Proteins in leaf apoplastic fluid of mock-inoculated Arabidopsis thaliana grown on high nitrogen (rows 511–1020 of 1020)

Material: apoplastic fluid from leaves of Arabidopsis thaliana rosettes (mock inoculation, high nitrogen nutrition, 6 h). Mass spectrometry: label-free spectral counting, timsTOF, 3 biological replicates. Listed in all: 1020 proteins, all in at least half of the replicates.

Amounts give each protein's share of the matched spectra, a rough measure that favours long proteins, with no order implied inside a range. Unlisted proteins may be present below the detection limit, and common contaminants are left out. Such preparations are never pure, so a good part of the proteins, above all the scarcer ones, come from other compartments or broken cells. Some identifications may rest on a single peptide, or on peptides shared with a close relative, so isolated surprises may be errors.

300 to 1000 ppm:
Aconitate hydratase 2, mitochondrial (ACO2); Acyl carrier protein 4, chloroplastic (ACP4); Aspartyl protease AED1 (AED1); Delta-1-pyrroline-5-carboxylate dehydrogenase 12A1, mitochondrial (ALDH12A1); Elongation factor 1-alpha (At1g07920); GDSL esterase/lipase At1g09390 (At1g09390); 3-oxoacyl-[acyl-carrier-protein] reductase, chloroplastic (At1g24360); Glycine--tRNA ligase, mitochondrial 1 (At1g29880); Uncharacterized protein (At1g55265); Peptidase A1 domain-containing protein (At1g66180); Peptide N-acetyl-beta-D-glucosaminyl asparaginase amidase A N-terminal domain-containing protein (At3g14920); Coenzyme Q-binding protein COQ10 START domain-containing protein (At4g01883); At4g36190 (At4g36190); Succinate--CoA ligase [ADP-forming] subunit alpha-1, mitochondrial (At5g08300); Classical AGP protein (At5g11680); Serine--tRNA ligase, cytoplasmic (At5g27470).
Probable bifunctional methylthioribulose-1-phosphate dehydratase/enolase-phosphatase E1 (At5g53850); PI-PLC X domain-containing protein At5g67130 (At5g67130); Defensin-like protein 193 (ATTI2); Beta-galactosidase 4 (BGAL4); Catalase-2 (CAT2); Superoxide dismutase [Cu-Zn] 2, chloroplastic (CSD2); Citrate synthase 4, mitochondrial (CSY4); Early nodulin-like protein 14 (ENODL14); Peptidyl-prolyl cis-trans isomerase FKBP18, chloroplastic (FKBP18); Ferredoxin-thioredoxin reductase catalytic chain, chloroplastic (FTRC); Glyceraldehyde-3-phosphate dehydrogenase GAPA2, chloroplastic (GAPA2); Probable glutamyl endopeptidase, chloroplastic (GEP); 14-3-3-like protein GF14 phi (GRF4); Protein HOTHEAD (HTH); Jacalin-related lectin 35 (JAL35); Non-specific lipid-transfer protein 7 (LTP7).
Non-specific lipid transfer protein GPI-anchored 1 (LTPG1); LysM domain-containing GPI-anchored protein 1 (LYM1); Probable steroid-binding protein 3 (MP3); Superoxide dismutase [Mn] 1, mitochondrial (MSD1); Methylenetetrahydrofolate reductase (NADH) 1 (MTHFR1); Organellar oligopeptidase A, chloroplastic/mitochondrial (OOP); Cytochrome b6-f complex iron-sulfur subunit, chloroplastic (petC); Phosphoglucomutase, chloroplastic (PGMP); Phospholipase A2-alpha (PLA2-ALPHA); Probable pectinesterase/pectinesterase inhibitor 12 (PME12); Protein PMR5 (PMR5); Phosphoenolpyruvate carboxylase 1 (PPC1); Peroxiredoxin-2B (PRXIIB); Large ribosomal subunit protein uL5c (RPL5); Subtilisin-like protease SBT1.3 (SBT1.3); Subtilisin-like protease SBT2.1 (SBT2.1).
Sorbitol dehydrogenase (SDH); Sulfite oxidase (SOX); Protein YCF54, chloroplastic (YCF54).

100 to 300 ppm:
Acyl-CoA-binding domain-containing protein 6 (ACBP6); ATP-citrate synthase alpha chain protein 1 (ACLA-1); ATP-citrate synthase beta chain protein 1 (ACLB-1); ACT domain-containing protein ACR11 (ACR11); ACT domain-containing protein ACR12 (ACR12); Acetyl-coenzyme A synthetase, chloroplastic/glyoxysomal (ACS); Actin-7 (ACT7); Peroxisomal acyl-coenzyme A oxidase 1 (ACX1); Actin-depolymerizing factor 1 (ADF1); Actin-depolymerizing factor 4 (ADF4); NADPH-dependent oxidoreductase 2-alkenal reductase (AER); Alpha-galactosidase 3 (AGAL3); Probable ADP-ribosylation factor GTPase-activating protein AGD9 (AGD9); Anaerobic nitrite reductase AHB1 (AHB1); Protein AIG2 A (AIG2A); AIG2-like protein B (AIG2LB); AIG2-like protein C (AIG2LC); Alanine--tRNA ligase (ALATS); Aminoaldehyde dehydrogenase ALDH10A8, chloroplastic (ALDH10A8); Methylmalonate-semialdehyde dehydrogenase [acylating], mitochondrial (ALDH6B2); Aldehyde dehydrogenase family 7 member B4 (ALDH7B4).
Thiol protease aleurain (ALEU); L-ascorbate peroxidase T, chloroplastic (APXT); Acireductone dioxygenase 3 (ARD3); Aldo/keto reducatase family protein (At1g04420); Eukaryotic aspartyl protease family protein (At1g05840); Lactoylglutathione lyase (At1g08110); Probable elongation factor 1-gamma 1 (At1g09640); Pyridoxal phosphate homeostasis protein (At1g11930); At1g12570 (At1g12570); Nodulin-related protein 2 (At1g13930); Glyoxal oxidase-related protein (At1g14430); (thale cress) hypothetical protein (At1g23440); Elongation factor 1-delta 1 (At1g30230); Berberine bridge enzyme-like 10 (At1g30720); Thioredoxin Y2, chloroplastic (At1g43560); Malate dehydrogenase 1, mitochondrial (At1g53240); Protein translation factor SUI1 homolog 2 (At1g54290); GDSL esterase/lipase At1g54790 (At1g54790); Expressed protein (At1g58270); AT1G60000 protein (At1g60000); Probable aldo-keto reductase 4 (At1g60710).
Dimethylallyl, adenosine tRNA methylthiotransferase (At1g62780); Probable thionin-2.4 (At1g66100); Probable fructokinase-6, chloroplastic (At1g66430); Probable pectate lyase 5 (At1g67750); Pathogenesis-related thaumatin superfamily protein (At1g73620); EP1-like glycoprotein 4 (At1g78860); At1g78995 (At1g78995); glucan endo-1,3-beta-D-glucosidase (At2g05790); NAD(P)-linked oxidoreductase superfamily protein (At2g21250); Uncharacterized protein (At2g21385); Uncharacterized protein At2g23090 (At2g23090); Probable transcriptional regulatory protein At2g25830 (At2g25830); PITH domain protein (DUF1000) (At2g25950); Expressed protein (At2g26340); Pathogenesis-related thaumatin superfamily protein (At2g28790); peptidylprolyl isomerase (At2g30695); Alpha/beta-Hydrolases superfamily protein (At2g32520); Haloacid dehalogenase-like hydrolase domain-containing protein At2g33255 (At2g33255); Expressed protein (At2g33845); Thioredoxin O1, mitochondrial (At2g35010); Uncharacterized protein At2g39710 (At2g39710).
Endochitinase At2g43610 (At2g43610); At2g44210/F4I1.2 (At2g44210); NADH dehydrogenase [ubiquinone] 1 alpha subcomplex assembly factor 3 (At2g44525); Uclacyanin-2 (At2g44790); Ribosomal RNA small subunit methyltransferase G (At2g45990); Calcium/calcium/calmodulin-dependent Serine/Threonine-kinase (At2g47010); PITH domain-containing protein At3g04780 (At3g04780); At3g05625 (At3g05625); Defensin-like protein 205 (At3g05730); DUF538 family protein (At3g07470); MD-2-related lipid recognition domain-containing protein / ML domain-containing protein (At3g11780); Nascent polypeptide-associated complex subunit alpha-like protein 1 (At3g12390); Glucan endo-1,3-beta-glucosidase 4 (At3g13560); Leucine-rich repeat-containing N-terminal plant-type domain-containing protein (At3g17640); (thale cress) hypothetical protein (At3g18050); (thale cress) hypothetical protein (At3g18280); Eukaryotic aspartyl protease family protein (At3g25700); Major latex protein, putative (At3g26450); Uncharacterized protein At3g47070 (At3g47070); Pyruvate kinase (At3g52990); Cystathionine beta-lyase, chloroplastic (At3g57050).
(thale cress) hypothetical protein (At3g59980); (thale cress) hypothetical protein (At3g60810); At4g01897 (At4g01897); Thylakoid lumenal 16.5 kDa protein, chloroplastic (At4g02530); Putative cysteine-rich receptor-like protein kinase At4g11521 (At4g11521); Methionine--tRNA ligase, cytoplasmic (At4g13780); Uncharacterized protein At4g15545 (At4g15545); NAD(P)-binding Rossmann-fold superfamily protein (At4g18810); Cyclic phosphodiesterase (At4g18930); Uncharacterized protein At4g19880 (At4g19880); Extensin-like protein (At4g22470); Thylakoid lumenal 17.9 kDa protein, chloroplastic (At4g24930); Thioredoxin-like 2-1, chloroplastic (At4g26160); Probable protein phosphatase 2C 58 (At4g28400); Uncharacterized protein At4g28440 (At4g28440); Glucan endo-1,3-beta-glucosidase 12 (At4g29360); S-adenosyl-L-methionine-dependent methyltransferases superfamily protein (At4g29590); Alkaline-phosphatase-like family protein (At4g29680); Glucan endo-1,3-beta-glucosidase 5 (At4g31140); At4g34150 (At4g34150); Probable carbohydrate esterase At4g34215 (At4g34215).
Prolyl carboxypeptidase like protein (At4g36195); PI-PLC X domain-containing protein At5g67130 (At4g36945); Uncharacterized protein At5g04885 (At5g04885); Tropinone reductase homolog At5g06060 (At5g06060); 2-Cys peroxiredoxin BAS1-like, chloroplastic (At5g06290); 3-hydroxyacyl-[acyl-carrier-protein] dehydratase (At5g10160); Acyl-CoA N-acyltransferases (NAT) superfamily protein (At5g11340); GDSL esterase/lipase At5g18430 (At5g18430); Eukaryotic aspartyl protease family protein (At5g19110); Uncharacterized GPI-anchored protein At5g19240 (At5g19240); NAD-dependent epimerase/dehydratase domain-containing protein (At5g19440); Uncharacterized protein (At5g19860); Alpha/beta-Hydrolases superfamily protein (At5g20060); L-ascorbate oxidase (At5g21105); Stress-response A/B barrel domain-containing protein At5g22580 (At5g22580); At5g38980 (At5g38980); Glucan endo-1,3-beta-glucosidase 10 (At5g42100); DUF3700 domain-containing protein (At5g43830); GDSL esterase/lipase At5g45950 (At5g45950); Probable pectate lyase 20 (At5g48900); Fe2OG dioxygenase domain-containing protein (At5g51880).
TBC1 domain family member 15 (At5g52580); Glucan endo-1,3-beta-glucosidase 6 (At5g58090); Receptor-like protein kinase At5g59670 (At5g59670); Maf-like protein (At5g66550); Glycerol-3-phosphate acyltransferase, chloroplastic (ATS1); Defensin-like protein 195 (ATTI1); UDP-D-apiose/UDP-D-xylose synthase 1 (AXS1); UDP-D-apiose/UDP-D-xylose synthase 2 (AXS2); Beta carbonic anhydrase 4 (BCA4); Branched-chain-amino-acid aminotransferase 3, chloroplastic (BCAT3); Blue copper protein (BCB); Acid beta-fructofuranosidase 3, vacuolar (BFRUCT3); Acid beta-fructofuranosidase 4, vacuolar (BFRUCT4); Beta-galactosidase 12 (BGAL12); Beta-galactosidase 3 (BGAL3); Beta-galactosidase 5 (BGAL5); Protein BOLA4, chloroplastic/mitochondrial (BOLA4); Beta-D-xylosidase 3 (BXL3); Cinnamyl alcohol dehydrogenase 4 (CAD4); Calmodulin-7 (CAM7); Protein C2-DOMAIN ABA-RELATED 7 (CAR7).
Cathepsin B-like protease 2 (CATHB2); Clathrin heavy chain 2 (CHC2); Chalcone--flavanone isomerase 1 (CHI1); Probable chalcone--flavanone isomerase 3 (CHI3); Cytokinin dehydrogenase 4 (CKX4); ATP-dependent Clp protease proteolytic subunit-related protein 4, chloroplastic (CLPR4); ATP-dependent Clp protease ATP-binding subunit CLPT1, chloroplastic (CLPT1); Calmodulin-like protein 10 (CML10); Calmodulin-like protein 12 (CML12); Protein COLD-REGULATED 15B, chloroplastic (COR15B); 29 kDa ribonucleoprotein, chloroplastic (CP29A); RNA-binding protein CP29B, chloroplastic (CP29B); 31 kDa ribonucleoprotein, chloroplastic (CP31A); RNA-binding protein CP33, chloroplastic (CP33); Elongation factor G, chloroplastic (CPEFG); Chitinase-like protein 1 (CTL1); Probable carboxylesterase 12 (CXE12); Cyclase-like protein 2 (CYCLASE2); Peptidyl-prolyl cis-trans isomerase CYP18-2 (CYP18-2); Peptidyl-prolyl cis-trans isomerase CYP19-2 (CYP19-2); Peptidyl-prolyl cis-trans isomerase CYP19-4 (CYP19-4).
Peptidyl-prolyl cis-trans isomerase CYP20-1 (CYP20-1); Cytochrome B5 isoform D (CYTB5-D); Cytochrome b5 isoform E (CYTB5-E); Cytochrome c-1 (CYTC-1); Cytochrome c-2 (CYTC-2); D-amino-acid transaminase, chloroplastic (DAAT); Stress-response A/B barrel domain-containing protein DABB1 (DABB1); Protease Do-like 2, chloroplastic (DEGP2); Protein DJ-1 homolog A (DJ1A); Protein DJ-1 homolog B (DJ1B); Ubiquitin domain-containing protein DSK2b (DSK2B); 1-deoxy-D-xylulose 5-phosphate reductoisomerase, chloroplastic (DXR); Eukaryotic initiation factor 4A-1 (EIF4A1); Glutathione reductase, chloroplastic (EMB2360); Early nodulin-like protein 13 (ENODL13); Protein EXORDIUM-like 3 (EXL3); Expansin-A6 (EXPA6); Farnesoic acid carboxyl-O-methyltransferase (FAMT); Fructose-bisphosphate aldolase 3, chloroplastic (FBA3); Fructose-bisphosphate aldolase 5, cytosolic (FBA5); Formate dehydrogenase, chloroplastic/mitochondrial (FDH1).
Peptidyl-prolyl cis-trans isomerase FKBP12 (FKBP12); Peptidyl-prolyl cis-trans isomerase FKBP13, chloroplastic (FKBP13); Peptidyl-prolyl cis-trans isomerase FKBP15-1 (FKBP15-1); Peptidyl-prolyl cis-trans isomerase FKBP15-2 (FKBP15-2); Peptidyl-prolyl cis-trans isomerase FKBP16-1, chloroplastic (FKBP16-1); Peptidyl-prolyl cis-trans isomerase FKBP17-1, chloroplastic (FKBP17-1); Peptidyl-prolyl cis-trans isomerase FKBP19, chloroplastic (FKBP19); 6-phosphofructo-2-kinase/fructose-2,6-bisphosphatase (FKFBP); Fasciclin-like arabinogalactan protein 13 (FLA13); Fasciclin-like arabinogalactan protein 4 (FLA4); Superoxide dismutase [Fe] 1, chloroplastic (FSD1); Gibberellin-regulated protein 9 (GASA9); Thioredoxin M3, chloroplastic (GAT1); Guanosine nucleotide diphosphate dissociation inhibitor 1 (GDI1); Glycerophosphodiester phosphodiesterase GDPD5 (GDPD5); Glycerophosphodiester phosphodiesterase GDPDL4 (GDPDL4); GDSL esterase/lipase 5 (GLIP5); Glutamine synthetase cytosolic isozyme 1-2 (GLN1-2); Glycolate oxidase 1 (GLO1); Hydroxyacylglutathione hydrolase cytoplasmic (GLX2-2); Persulfide dioxygenase ETHE1 homolog, mitochondrial (GLY3).
Glyoxylate/succinic semialdehyde reductase 1 (GLYR1); Glyoxylate/succinic semialdehyde reductase 2, chloroplastic (GLYR2); (DL)-glycerol-3-phosphatase 2 (GPP2); 14-3-3-like protein GF14 psi (GRF3); 14-3-3-like protein G-BOX factor 14 lambda (GRF6); 14-3-3-like protein GF14 nu (GRF7); 14-3-3-like protein G-BOX factor 14 kappa (GRF8); 14-3-3-like protein GF14 mu (GRF9); Bifunctional monothiol glutaredoxin-S16, chloroplastic (GRXS16); Glutamate-1-semialdehyde 2,1-aminomutase 1, chloroplastic (GSA1); Glutamate-1-semialdehyde 2,1-aminomutase 2, chloroplastic (GSA2); Glutamate--cysteine ligase, chloroplastic (GSH1); Glutathione S-transferase F9 (GSTF9); Glutathione S-transferase U20 (GSTU20); Uroporphyrinogen decarboxylase 1, chloroplastic (HEME1); Histidinol dehydrogenase, chloroplastic (HISN8); Heme oxygenase 1, chloroplastic (HO1); Glyoxylate/hydroxypyruvate reductase A HPR2 (HPR2); Heat shock 70 kDa protein 1 (HSP70-1); Heat shock 70 kDa protein 10, mitochondrial (HSP70-10); Heat shock 70 kDa protein 3 (HSP70-3).
Heat shock protein 90-5, chloroplastic (HSP90-5); Aspartate--tRNA ligase 2, cytoplasmic (IBI1); Isocitrate dehydrogenase [NAD] catalytic subunit 5, mitochondrial (IDH5); Isocitrate dehydrogenase [NAD] catalytic subunit 6, mitochondrial (IDH6); Translation initiation factor IF3-4, chloroplastic (IF3-4); 3-isopropylmalate dehydrogenase 3, chloroplastic (IMDH3); Isopentenyl-diphosphate Delta-isomerase I, chloroplastic (IPP1); Isopentenyl-diphosphate Delta-isomerase II, chloroplastic (IPP2); 4-diphosphocytidyl-2-C-methyl-D-erythritol kinase, chloroplastic (ISPE); 2-C-methyl-D-erythritol 2,4-cyclodiphosphate synthase, chloroplastic (ISPF); K(+) efflux antiporter 1, chloroplastic (KEA1); Stress-induced protein KIN2 (KIN2); Leucine aminopeptidase 2, chloroplastic (LAP2); GDSL esterase/lipase LIP-4 (LIP4); Dihydrolipoyl dehydrogenase 1, mitochondrial (LPD1); Dihydrolipoyl dehydrogenase 2, chloroplastic (LPD2); Leucine-rich repeat extensin-like protein 4 (LRX4); Leucine-rich repeat extensin-like protein 5 (LRX5); Non-specific lipid-transfer protein 2 (LTP2); Non-specific lipid-transfer protein 6 (LTP6); Non-specific lipid transfer protein GPI-anchored 31 (LTPG31).
Non-specific lipid transfer protein GPI-anchored 6 (LTPG6); Mannan endo-1,4-beta-mannosidase 6 (MAN6); Methionine aminopeptidase 1B, chloroplastic (MAP1B); Monolignol oxidoreductase AtBBE-like 15 (MEE23); S-adenosylmethionine synthase 4 (METK4); Mannosyl-oligosaccharide 1,2-alpha-mannosidase MNS3 (MNS3); 5-methyltetrahydropteroyltriglutamate--homocysteine methyltransferase 2 (MS2); Protein MANNAN SYNTHESIS-RELATED 2 (MSR2); Peptide methionine sulfoxide reductase B2, chloroplastic (MSRB2); Nucleoside diphosphate kinase II, chloroplastic (NDPK2); Nucleoside diphosphate kinase III, chloroplastic/mitochondrial (NDPK3); Omega-amidase, chloroplastic (NLP3); Phosphoethanolamine N-methyltransferase 2 (NMT2); NADPH:quinone oxidoreductase (NQR); Nucleoside hydrolase 3 (NSH3); Nuclear transport factor 2B (NTF2B); Thioredoxin reductase 2 (NTR2); Cysteine synthase 1 (OASA1); Outer envelope protein 64, chloroplastic (OEP64); OVARIAN TUMOR DOMAIN-containing deubiquitinating enzyme 2 (OTU2); Copper-transporting ATPase PAA1, chloroplastic (PAA1).
Proteasome subunit alpha type-2-A (PAB1); Proteasome subunit alpha type-4-A (PAC1); Proteasome subunit alpha type-7-A (PAD1); Pectin acetylesterase 6 (PAE6); Pectin acetylesterase 9 (PAE9); Proteasome subunit alpha type-3 (PAG1); Probable inactive purple acid phosphatase 2 (PAP2); Proteasome subunit beta type-6 (PBA1); Defensin-like protein 14 (PDF1.3); Peptide deformylase 1B, chloroplastic/mitochondrial (PDF1B); Defensin-like protein 1 (PDF2.3); Protein disulfide isomerase-like 1-2 (PDIL1-2); Protein disulfide isomerase-like 1-4 (PDIL1-4); Peroxidase 16 (PER16); Peroxidase 3 (PER3); Peroxidase 39 (PER39); Peroxidase 4 (PER4); Peroxidase 47 (PER47); Peroxidase 62 (PER62); Glucose-6-phosphate isomerase, cytosolic (PGIC); Probable 2,3-bisphosphoglycerate-independent phosphoglycerate mutase 2 (PGM2).
Protein POST-ILLUMINATION CHLOROPHYLL FLUORESCENCE INCREASE, chloroplastic (PIFI); Pyridoxal kinase (PK); PLAT domain-containing protein 1 (PLAT1); PLAT domain-containing protein 2 (PLAT2); Phospholipase D alpha 1 (PLDALPHA1); Probable pectinesterase/pectinesterase inhibitor 17 (PME17); Probable pectinesterase/pectinesterase inhibitor 41 (PME41); Pectinesterase inhibitor 3 (PMEI3); Phosphomannomutase (PMM); Photosynthetic NDH subunit of lumenal location 1, chloroplastic (PNSL1); Gamma-aminobutyrate transaminase POP2, mitochondrial (POP2); Probable protein phosphatase 2C 20 (PPC3-1.2); PsbP domain-containing protein 3, chloroplastic (PPD3); PsbP domain-containing protein 5, chloroplastic (PPD5); Profilin-3 (PRF3); Ribose-phosphate pyrophosphokinase 4 (PRS4); Photosystem I iron-sulfur center (psaC); Photosystem I reaction center subunit N, chloroplastic (PSAN); Oxygen-evolving enhancer protein 1-2, chloroplastic (PSBO2); Large ribosomal subunit protein cL38 (PSRP6); Adenylosuccinate synthetase, chloroplastic (PURA).
Transcription factor Pur-alpha 1 (PURA1); Vesicle-associated protein 4-1 (PVA41); Ras-related protein RABB1c (RABB1C); Ras-related protein RABG3f (RABG3F); Small ribosomal subunit protein RACK1z (RACK1A); Glycine-rich RNA-binding protein 2, mitochondrial (RBG2); Red chlorophyll catabolite reductase, chloroplastic (RCCR); Probable cysteine protease RD21B (RD21B); Probable cysteine protease RDL2 (RDL2); UDP-arabinopyranose mutase 2 (RGP2); Ribulose-5-phosphate-3-epimerase, chloroplastic (RPE); Large ribosomal subunit protein eL14y (RPL14B); Large ribosomal subunit protein uL15c (RPL15); Large ribosomal subunit protein eL42z/eL42y (RPL36AA); Large ribosomal subunit protein uL3c (RPL3A); Large ribosomal subunit protein uL18z (RPL5A); Large ribosomal subunit protein eL6x (RPL6C); Large ribosomal subunit protein uL2z (RPL8A); Small ribosomal subunit protein eS8z (RPS8A); Small ribosomal subunit protein uS2z (RPSaA); Glycine-rich RNA-binding protein RZ1A (RZ1A).
Small COPII coat GTPase SAR1A (SAR1A); Subtilisin-like protease SBT2.2 (SBT2.2); Subtilisin-like protease SBT2.3 (SBT2.3); Subtilisin-like protease SBT5.6 (SBT5.6); Serine carboxypeptidase-like 11 (SCPL11); Protein transport protein SEC31 homolog B (SEC31B); Sorting nexin 1 (SNX1); UDP-sulfoquinovose synthase, chloroplastic (SQD1); Protein SRC2 homolog (SRC2); Starch synthase 1, chloroplastic/amyloplastic (SS1); Synaptotagmin-1 (SYT1); Tyrosine aminotransferase (TAT); Protein trichome birefringence-like 15 (TBL15); Formate--tetrahydrofolate ligase (THFS); Threonine--tRNA ligase, mitochondrial 1 (THRRS); Eukaryotic initiation factor 4A-2 (TIF4A-2); Thylakoid lumenal 29 kDa protein, chloroplastic (TL29); Tripeptidyl-peptidase 2 (TPP2); Trehalase (TRE1); Thioredoxin H4 (TRX4); Thioredoxin M2, chloroplastic (TRXM2).
Threonine synthase 1, chloroplastic (TS1); Tryptophan synthase alpha chain, chloroplastic (TSA1); Ribonuclease TUDOR 2 (TSN2); Triphosphate tunnel metalloenzyme 3 (TTM3); Ubiquitin-conjugating enzyme E2 28 (UBC28); Ubiquitin-conjugating enzyme E2 36 (UBC36); Ubiquitin-conjugating enzyme E2 7 (UBC7); SUMO-conjugating enzyme UBC9 (UBC9); Ubiquitin-conjugating enzyme E2 variant 1C (UEV1C); UTP--glucose-1-phosphate uridylyltransferase 1 (UGP1); UMP-CMP kinase 3 (UMK3); Uracil phosphoribosyltransferase, chloroplastic (UPP); Uroporphyrinogen-III synthase, chloroplastic (UROS); Ultraviolet-B receptor UVR8 (UVR8); Vesicle-associated membrane protein 711 (VAMP711); V-type proton ATPase subunit B3 (VHA-B3); V-type proton ATPase subunit E1 (VHA-E1); Villin-2 (VLN2); Villin-3 (VLN3); Vacuolar protein sorting-associated protein 29 (VPS29); Vacuolar-sorting receptor 4 (VSR4).
Thioredoxin-like 3-1, chloroplastic (WCRKC1); Thioredoxin-like 3-2, chloroplastic (WCRKC2); Cysteine protease XCP2 (XCP2); Probable xyloglucan endotransglucosylase/hydrolase protein 23 (XTH23); Obg-like ATPase 1 (YchF1).

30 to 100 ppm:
Peroxisomal OPC-8:0-CoA ligase 1 (4CLL5); ATP-citrate synthase beta chain protein 2 (ACLB-2); Actin-interacting protein 1-2 (AIP1-2); THO complex subunit 4B (ALY2); Amidase 1 (AMI1); Aspartyl protease family protein 1 (APF1); Aspartate aminotransferase 3, chloroplastic (ASP3); RNA-binding (RRM/RBD/RNP motifs) family protein (At1g01080); transaldolase (At1g12230); Uncharacterized protein (At1g14210); Carboxymethylenebutenolidase homolog (At1g35420); Alcohol dehydrogenase-like 4 (At1g64710); Glucan endo-1,3-beta-glucosidase 2 (At1g66250); 3-hydroxyacyl-[acyl-carrier-protein] dehydratase (At2g22230); Tropinone reductase homolog At2g29340 (At2g29340); Bifunctional inhibitor/plant lipid transfer protein/seed storage helical domain-containing protein (At2g37870); Endochitinase At2g43580 (At2g43580); 3-phosphoshikimate 1-carboxyvinyltransferase, chloroplastic (At2g45300); Uncharacterized protein At3g23450 (At3g23450); Alpha/beta-Hydrolases superfamily protein (At3g47590); Carbohydrate esterase, putative (DUF303) (At3g53010); 2-oxoglutarate dehydrogenase, E1 subunit-like protein (At3g55410); AT3g62110 (At3g62110); Acetylornithine deacetylase (At4g17830); Pyridoxal phosphate homeostasis protein (At4g26860); Coatomer subunit delta (At5g05010); Amidase family protein (At5g07360); Isocitrate dehydrogenase [NADP], chloroplastic/mitochondrial (At5g14590); (thale cress) hypothetical protein (At5g19140); (thale cress) hypothetical protein (At5g24165).
Uncharacterized protein (At5g24460); Glucan endo-1,3-beta-glucosidase 13 (At5g56590); Probable beta-D-xylosidase 2 (BXL2); Biotin carboxylase, chloroplastic (CAC2); ATP-dependent Clp protease adapter protein CLPS1, chloroplastic (CPLS1); Peptidyl-prolyl cis-trans isomerase CYP18-1 (CYP18-1); Bifunctional D-cysteine desulfhydrase/1-aminocyclopropane-1-carboxylate deaminase, mitochondrial (DCD); Pyruvate dehydrogenase E1 component subunit alpha-1, mitochondrial (E1 ALPHA); Eukaryotic translation initiation factor 6-2 (EIF6-2); Clathrin interactor EPSIN 2 (EPSIN2); Frataxin, mitochondrial (FH); Glutamate--glyoxylate aminotransferase 2 (GGAT2); Glycolipid transfer protein 1 (GLTP1); 14-3-3-like protein GF14 upsilon (GRF5); Glutathione S-transferase U27 (GSTU27); Phosphoglucan, water dikinase, chloroplastic (GWD3); Importin subunit beta-1 (KPNB1); Laccase-6 (LAC6); L-type lectin-domain containing receptor kinase VIII.2 (LECRK82); Dihydrolipoyllysine-residue acetyltransferase component 4 of pyruvate dehydrogenase complex, chloroplastic (LTA2); Non-specific lipid transfer protein GPI-anchored 13 (LTPG13); Nuclear transport factor 2A (NTF2A); Nudix hydrolase 3 (NUDT3); 12-oxophytodienoate reductase 1 (OPR1); Proteasome subunit beta type-1 (PBF1); Proteasome subunit beta type-4 (PBG1); Phosphoenolpyruvate carboxykinase (ATP) 1 (PCK1); 3-ketoacyl-CoA thiolase 2, peroxisomal (PED1); Peroxidase 52 (PER52); Proline iminopeptidase (PIP).
Protein PHOTOSYSTEM I ASSEMBLY 2, chloroplastic (PSA2); Photosystem I reaction center subunit II-1, chloroplastic (psaD1); Photosystem II repair protein PSB27-H1, chloroplastic (PSB27-1); Phosphoserine phosphatase, chloroplastic (PSP); Probable LRR receptor-like serine/threonine-protein kinase At1g29720 (RFK1); LRR receptor-like serine/threonine-protein kinase RPK2 (RPK2); Large ribosomal subunit protein bL12cz (RPL12A); Large ribosomal subunit protein bL20c (rpl20); Large ribosomal subunit protein uL30y (RPL7B); Adenosylhomocysteinase 1 (SAHH1); Spermidine synthase 2 (SPDSYN2); Protein STRUBBELIG-RECEPTOR FAMILY 7 (SRF7); Thiamine thiazole synthase, chloroplastic (THI1); Cytochrome b-c1 complex subunit Rieske-1, mitochondrial (UCR1-1); Vesicle transport v-SNARE 11 (VTI11); Xylulose kinase 2 (XK2).